Title: CHLRE_03g186000v5, MEKHLA domain-containing protein in Chlamydomonas reinhardtii

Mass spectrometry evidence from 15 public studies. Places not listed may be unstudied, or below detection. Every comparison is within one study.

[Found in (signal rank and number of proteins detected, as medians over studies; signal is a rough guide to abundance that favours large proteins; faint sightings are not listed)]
cultured cells [#1300 of 2800 (13 studies, middle half 1200 to 1500)]

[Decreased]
high light for 24 h vs normal light, in Chlamydomonas reinhardtii cells grown photoautotrophically in TP medium (strains CC-124, CC-125 and CC-4375 IFT46::YFP): 1.6× (n=12)

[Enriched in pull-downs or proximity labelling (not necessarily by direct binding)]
HA-tagged uL5 pull-down (chloramphenicol) vs untagged control pull-down, in anti-HA pull-downs from Chlamydomonas reinhardtii cells: 13× (n=3)
HA-tagged uS3 pull-down (chloramphenicol) vs wild-type untagged control pull-down, in anti-HA pull-downs from Chlamydomonas reinhardtii cells: quantified only in uS3 chloramphenicol (n=3)
uL5c-HA pull-down vs untagged control, both at 25 °C, in anti-HA pull-downs of plastid ribosomes (uL5c-HA) from Chlamydomonas reinhardtii CC-1690 cells vs anti-HA pull-downs from Chlamydomonas reinhardtii CC-1690 cells without HA-tagged protein: quantified only in L5-HA 25C (n=3)
uL5c-HA pull-down vs untagged control, both after 15 min at 40 °C, in anti-HA pull-downs of plastid ribosomes (uL5c-HA) from Chlamydomonas reinhardtii CC-1690 cells vs anti-HA pull-downs from Chlamydomonas reinhardtii CC-1690 cells without HA-tagged protein: 6.2× (n=3)